# Spdl1, Protein Spindly, Mus musculus [Q923A2]

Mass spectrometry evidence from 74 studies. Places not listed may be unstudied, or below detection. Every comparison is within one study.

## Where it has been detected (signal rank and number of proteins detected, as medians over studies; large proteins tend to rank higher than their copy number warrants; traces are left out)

E0771 cells; no. 940 of 6000 (1 study)
ML-1 cells; no. 1200 of 7000 (1 study)
MH22a cells; no. 1400 of 6300 (1 study)
pericytes; no. 1700 of 5000 (1 study)
MII oocytes; no. 1700 of 5200 (3 studies, 1400 to 1700)
Th17 cells; no. 1900 of 6000 (1 study)
CGR8 cells; no. 2100 of 6000 (1 study)
late 1-cell embryo; no. 2100 of 5200 (2 studies, 2000 to 2100)
late 2-cell embryo; no. 2300 of 5200 (2 studies, 2100 to 2500)
CD8+ T cells; no. 3000 of 7100 (5 studies, 2800 to 4400)
B cells; no. 3200 of 7500 (1 study)
morula; no. 2400 of 4300 (2 studies, 2000 to 2900)
lymph node T cells; no. 3600 of 7000 (1 study)
Th2 cells; no. 3700 of 7200 (2 studies)
spermatogonia; no. 3400 of 5900 (2 studies, 2800 to 4000)
MIN6 cells; no. 4000 of 8300 (1 study)
bone marrow-derived macrophages; no. 3600 of 6300 (3 studies, 2100 to 3900)
Neuro-2a cells; no. 3900 of 7200 (2 studies, 3800 to 3900)
B16-F10 cells; no. 3900 of 7400 (1 study)
posterior presomitic mesoderm; no. 3900 of 7400 (1 study)
gastruloids; no. 3300 of 5000 (1 study)
immortalized macrophages; no. 3300 of 4900 (1 study)
somites; no. 4000 of 7500 (1 study)
embryonic stem cells; no. 3400 of 5500 (10 studies, middle half 2900 to 3800)
anterior presomitic mesoderm; no. 4100 of 7500 (1 study)
spermatocytes; no. 4100 of 7000 (1 study)
immortalized bone marrow-derived macrophages; no. 3900 of 6300 (1 study)
mIMCD3 cells; no. 3700 of 5400 (1 study)
Ba/F3 cells; no. 3800 of 5700 (1 study)
bone marrow inflammatory monocytes; no. 4200 of 6700 (1 study)
pluripotent stem cells; no. 4300 of 7000 (1 study)
round spermatids; no. 4300 of 7000 (1 study)
MutuDC cells; no. 4200 of 6400 (1 study)
small cell lung cancer cells; no. 4000 of 5700 (1 study)
blood progenitor cells; no. 4800 of 8300 (1 study)
N9 microglia; no. 4300 of 6300 (1 study)
spinal cord stem cell cultures; no. 5000 of 7700 (1 study)
IMG microglial cells; no. 5200 of 8300 (1 study)
T cells; no. 5000 of 7400 (1 study)

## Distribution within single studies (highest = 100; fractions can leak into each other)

MII oocytes 100, late 1-cell embryo 69, late 2-cell embryo 58, 4-cell embryo 53, down to morula 45

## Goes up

LPS + IL-4 stimulation vs naive [primary B cells from mouse lymph nodes, activated in culture]: quantified only in LPS + IL-4 (n=3)
activated vs naive [primary B cells from mouse lymph nodes]: quantified only in Activated control (n=3)
LPS and IL-4 (24 h) vs naive [CD19+ B cells sorted from lymph nodes of adult C57BL/6 mice]: quantified only in LPS + IL-4 (n=3)
anti-CD40 (40 h) vs naive [B cells purified from lymph nodes of adult C57BL/6 mice]: quantified only in CD40 (n=3)
anti-CD40 + IL-4 (40 h) vs naive [B cells purified from lymph nodes of adult C57BL/6 mice]: quantified only in CD40 + IL-4 (n=3)
anti-IgM (40 h) vs naive [B cells purified from lymph nodes of adult C57BL/6 mice]: quantified only in IgM (n=3)
anti-IgM + anti-CD40 (40 h) vs naive [B cells purified from lymph nodes of adult C57BL/6 mice]: quantified only in IgM + CD40 (n=3); this study has 2 more such comparisons
Acly shRNA knockdown vs control [mouse C3H10T1/2 cells]: 2.4× (n=3)
CD3/CD28 activation for 24 h vs non-stimulated, empty vector [primary CD4+ T cells from mice transduced with an empty vector]: 1.6× (n=4)
CD3/CD28 activation for 48 h vs non-stimulated, empty vector [primary CD4+ T cells from mice transduced with an empty vector]: 1.6× (n=4)
S phase vs late G1 phase [activated OT-1 CD8 T cells expanded in culture from mouse lymph nodes, fixed and sorted by cell cycle phase]: 2.1× (n=3)
G2 and M phase vs late G1 phase [activated OT-1 CD8 T cells expanded in culture from mouse lymph nodes, fixed and sorted by cell cycle phase]: 2.6× (n=3)
CD3/CD28 stimulation for 48 h vs not stimulated, Foxk1 knockout [CD8+ T cells from wild-type mice]: quantified only in KO 48 h (n=4)
24 h of epiblast-like cell induction vs untreated [mouse embryonic stem cells (E14TG2a) differentiated towards epiblast-like cells]: 1.6× (n=4)
G2 and M phase vs G1 phase [mouse E14 embryonic stem cells, fixed and sorted by cell cycle phase]: 2.8× (n=3)
ethanol vs untreated, in wild-type cells [mouse kidney medullary (KM) cells]: quantified only in WT EtOH (n=3)
ethanol vs untreated, in Bbs4 knockout cells [mouse kidney medullary (KM) cells]: quantified only in Bbs4 KO EtOH (n=3)
osmotic stress (sucrose 450 mosm/L, 24 h) vs control medium, both mock transfected [mouse embryonic fibroblast (MEF) cells]: 3.4× (n=5)
osmotic stress (sucrose 450 mosm/L, 24 h) vs control medium, both Bpgm knockdown [mouse embryonic fibroblast (MEF) cells]: 3.4× (n=5)
postnatal day 15 vs day 10 [oocytes isolated from mouse ovaries]: 4× (n=6)
zygotene vs leptotene spermatocytes [sorted male germ cells from mouse testis]: 3× (n=3)
hypoxia vs normoxia, wild type [murine T cells]: 1.6× (n=4)

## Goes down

rapamycin vs no rapamycin, both with anti-IgM + anti-CD40 + IL-4 [primary B cells from mouse lymph nodes, activated in culture]: 12× (n=3)
TLR9 ligand added vs none, in wild-type B cells stimulated with anti-IgM and anti-CD40 [splenic CD23+ B cells from mice, purified and stimulated in vitro]: 1.5× (n=4)
TLR9 ligand added vs none, in Rock1 knockout B cells stimulated with anti-IgM and anti-CD40 [splenic CD23+ B cells from mice, purified and stimulated in vitro]: 1.7× (n=4)
CYLD-deficient vs wild-type, day 3 of reprogramming [mouse embryonic fibroblasts and early iPSC colonies during reprogramming with Yamanaka factors]: 1.7× (n=3)
untreated culture for 12 h vs 0 h [cultured early preimplantation embryos of mice]: 2.3× (n=2)
Elp3 knockout vs control, both with 50 nM rapamycin [mouse EPP2 pancreatic cancer cells with doxycycline-induced Cas9]: 1.5× (n=5)
50 nM rapamycin (40 h) vs DMSO in Ctu1 knockout cells [mouse EPP2 pancreatic cancer cells with doxycycline-induced Cas9]: 1.7× (n=5)
50 nM rapamycin (40 h) vs DMSO in Elp3 knockout cells [mouse EPP2 pancreatic cancer cells with doxycycline-induced Cas9]: 1.7× (n=5)
72 h vs 0 h [mouse embryonic stem cell-derived gastruloids]: 1.6× (n=3)
96 h vs 0 h [mouse embryonic stem cell-derived gastruloids]: 1.5× (n=3)
120 h vs 0 h [mouse embryonic stem cell-derived gastruloids]: 1.5× (n=3)
LPS (6 h) vs untreated [immortalized mouse macrophages (wild type)]: 1.8× (n=3)
IgE and IL-4 vs untreated [cultured primary mouse mast cells]: 2.5× (n=4)
IgE, IL-4 and IL-33 vs untreated [cultured primary mouse mast cells]: 2.3× (n=4)
4F mini-oocytes (day 21) vs in vivo fully grown oocytes [oocyte-like cells (mini-oocytes) induced in culture from mouse embryonic stem cells vs fully grown oocytes collected from ovaries of mice]: quantified only in In vivo oocytes (n=3)
8F mini-oocytes (day 21) vs in vivo fully grown oocytes [oocyte-like cells (mini-oocytes) induced in culture from mouse embryonic stem cells vs fully grown oocytes collected from ovaries of mice]: 6.2× (n=3)
round spermatids vs late diplotene spermatocytes [sorted male germ cells from mouse testis]: 1.6× (n=3)
early pachytene vs zygotene spermatocytes [sorted male germ cells from mouse testis]: 2× (n=3)
early diplotene vs late pachytene spermatocytes [sorted male germ cells from mouse testis]: 1.5× (n=3)

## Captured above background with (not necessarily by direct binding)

HA-IKZF1 wild-type pull-down vs control cells pull-down [anti-HA pull-downs from mouse B3 pre-B cells]: quantified only in IKZF1 wild type (n=3)
TRF2 ChIP vs IgG ChIP [ChIP pull-downs of crosslinked chromatin from mouse R1E embryonic stem cells]: 7.2× (n=4)
EED pull-down vs control IgG [co-immunoprecipitations from wild-type mouse embryonic stem cells]: quantified only in EED pull-down (n=3)
biotin-labelled p300 proximity pull-down vs no-biotin control [streptavidin pull-downs from mouse gastruloids expressing a p300 proximity-labelling fusion]: quantified only in Plus biotin (n=3)
MCM2-TurboID pull-down vs control [streptavidin pull-downs of biotinylated proteins from S-phase synchronized mouse NIH3T3 cells]: 17× (n=2)
POLE3-TurboID pull-down vs control [streptavidin pull-downs of biotinylated proteins from S-phase synchronized mouse NIH3T3 cells]: 20× (n=2)

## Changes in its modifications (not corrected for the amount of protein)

S541 phosphorylation (Q923A2): etoposide (0.5 µM, 4 h) vs untreated [mouse embryonic stem cells grown in SILAC medium]: 1.9× lower (n=2)
S552 phosphorylation (Q923A2): insulin (100 nM, 10 min) vs no insulin, in MPQ-treated cells [mouse 3T3-L1 adipocytes differentiated in culture]: 8.2× higher (n=4)
S558 phosphorylation (Q923A2): quizartinib (24 h) vs untreated [mouse Ba/F3 cells expressing FLT3-ITD with the insertion in the juxtamembrane domain]: 3.1× lower (n=4)
S558 phosphorylation (Q923A2): 1-NM-PP1 vs DMSO pretreatment, both with 4OHT induction [Erk1-knockout, Erk2-null mouse embryonic stem cells expressing analogue-sensitive Erk2 Q103A and inducible cRAF-ErT2]: 1.4× lower (n=3)
S558 phosphorylation (Q923A2): day 3 vs day 1 after plating, wild-type Erk1 [mouse NIH3T3 cell clones stably expressing human Erk1]: 3.2× lower (n=3)
S558 phosphorylation (Q923A2): day 3 vs day 1 after plating, Erk1 R84H [mouse NIH3T3 cell clones stably expressing human Erk1]: 2.3× lower (n=3)
T555 phosphorylation (Q923A2): EPO vs untreated, wild-type JAK2 [mouse Ba/F3 pro-B cells expressing JAK2]: 16× higher (n=4)
T555 phosphorylation (Q923A2): ruxolitinib and EPO vs EPO alone, wild-type JAK2 [mouse Ba/F3 pro-B cells expressing JAK2]: 2.1× lower (n=4)